**ppp3cca – Serine/threonine-protein phosphatase, Danio rerio**

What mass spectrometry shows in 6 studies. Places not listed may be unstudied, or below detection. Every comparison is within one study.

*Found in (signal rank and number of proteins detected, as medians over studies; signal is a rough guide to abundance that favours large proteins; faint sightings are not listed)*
- PAC2 cells: no. 460 of 6400 (1 study)
- telencephalon: no. 480 of 700 (1 study)
- sperm: no. 1300 of 4700 (1 study)
- eye: no. 970 of 2700 (1 study)
- atrium: no. 3300 of 5300 (1 study)
- larval trunk: no. 3400 of 5700 (1 study)
- ventricle: no. 3500 of 5000 (1 study)

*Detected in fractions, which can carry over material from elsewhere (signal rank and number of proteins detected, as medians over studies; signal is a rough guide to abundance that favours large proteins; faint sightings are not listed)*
- retina photoreceptors, outer segments: no. 190 of 1000 (1 study)

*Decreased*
- whole eyes of adult zebrafish | bbs1 knockout vs wild type | 3.2× (n=4)